Homo sapiens Sulfotransferase 1A2 (SULT1A2)

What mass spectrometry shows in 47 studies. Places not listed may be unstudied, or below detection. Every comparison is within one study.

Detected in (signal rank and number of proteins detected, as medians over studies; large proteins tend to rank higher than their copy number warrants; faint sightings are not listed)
OCI cells  no. 1000 of 2900 (1 study)
liver  no. 1700 of 4900 (14 studies, middle half 1500 to 2300)
primary hepatocytes  no. 1800 of 5400 (2 studies, 1700 to 2000)
hepatocyte spheroids  no. 1400 of 3200 (1 study)
right atrium  no. 1800 of 5300 (1 study)
MCF7-TR cells  no. 1400 of 3100 (1 study)
jejunal enterocytes  no. 2000 of 6200 (1 study)
left atrium  no. 2000 of 5300 (1 study)
jejunal mucosa  no. 2400 of 6400 (1 study)
ileum  no. 1800 of 3500 (1 study)
hepatocytes  no. 1900 of 3800 (6 studies, 1400 to 3300)
left ventricle  no. 2400 of 5000 (1 study)
HepG2 cells  no. 3700 of 7800 (10 studies, middle half 3000 to 4700)
VL-17A cells  no. 3300 of 6100 (1 study)
colon goblet cells  no. 3800 of 6800 (1 study)
SW480 cells  no. 4200 of 7900 (1 study)
SW620 cells  no. 4200 of 7900 (1 study)
THP-1 macrophages  no. 4100 of 7100 (1 study)
THP-1 macrophages (Homo sapiens with Vaccinia virus)  no. 4100 of 7200 (1 study)

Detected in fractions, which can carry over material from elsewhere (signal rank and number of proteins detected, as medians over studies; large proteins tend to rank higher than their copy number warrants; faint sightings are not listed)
liver, RIPA-insoluble fraction  no. 140 of 1600 (1 study)

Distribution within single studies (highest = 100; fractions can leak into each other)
MOLT-13 cells 100, TMD5 cells 14, DND-41 cells 14, HAL-01 cells 13, down to TANOUE cells 7
HepG2 cells 100, HuH-6 cells 19, Hep3B cells 16
HepG2 cells 100, Huh-6 cells 19, Hep3B cells 16

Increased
basal-out suspension culture vs Matrigel culture, both in differentiation medium for 6 days — human jejunal enteroids derived from adult stem cells — quantified only in Basal-out enteroids (n=4)
apical-out suspension culture vs Matrigel culture, both in differentiation medium for 6 days — human jejunal enteroids derived from adult stem cells — quantified only in Apical-out enteroids (n=4)

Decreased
3D culture vs 2D culture — human C3A hepatocellular carcinoma cells — 1.7x (n=3)
hepatocellular carcinoma tumor vs adjacent non-tumor tissue — liver tissue from patients with hepatocellular carcinoma — 4.6x (n=124)
hepatocellular carcinoma tumor vs matched adjacent non-tumor tissue — liver tissue of hepatocellular carcinoma patients — 3.5x (n=8)
lymphocyte-rich hepatocellular carcinoma vs adjacent normal tissue — formalin-fixed paraffin-embedded liver tissue from patients with hepatocellular carcinoma — 2.8x (n=13)
hepatocellular carcinoma tumor vs adjacent non-tumorous liver — immune cell-depleted cell pellets (tumor, hepatocyte and stromal cells) from liver tissue of patients with hepatocellular carcinoma — 3.2x (n=29)
severe alcohol-related hepatitis vs healthy liver — RIPA-insoluble protein fraction of human liver tissue — 4x (n=11)
severe alcohol-related hepatitis vs alcohol-related cirrhosis — RIPA-insoluble protein fraction of human liver tissue — 2.4x (n=11)
squamous cell carcinoma vs adenocarcinoma — early-stage non-small cell lung cancer tumours — 1.6x (n=32)
large cell neuroendocrine carcinoma vs adenocarcinoma — early-stage non-small cell lung cancer tumours — 1.5x (n=10)
rosiglitazone vs DMSO (8 days) — in vitro differentiated human SGBS adipocytes — 2.1x (n=3)
10 µM TBBPA vs DMSO (8 days) — in vitro differentiated human SGBS adipocytes — 2x (n=4)
10 µM TBBPS vs DMSO (8 days) — in vitro differentiated human SGBS adipocytes — 1.8x (n=4)
10 µM TCBPA vs DMSO (8 days) — in vitro differentiated human SGBS adipocytes — 1.9x (n=4)
100 mM ethanol for 48 h vs untreated — human VL-17A cells (HepG2 derivative overexpressing alcohol dehydrogenase and CYP2E1) — 1.7x (n=5)

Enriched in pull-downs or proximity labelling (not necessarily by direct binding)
3D spheroids (tumor-initiating cell enriched) vs 2D culture — human L3.6pl pancreatic cancer cells — 1.7x (n=2)
3D spheroids (tumor-initiating cell enriched) vs 2D culture — human L3.6sl pancreatic cancer cells — 2.1x (n=2)

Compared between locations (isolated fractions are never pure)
HepG2 cells vs PH5CH hepatocytes — Homo sapiens — quantified only in HepG2 (n=3)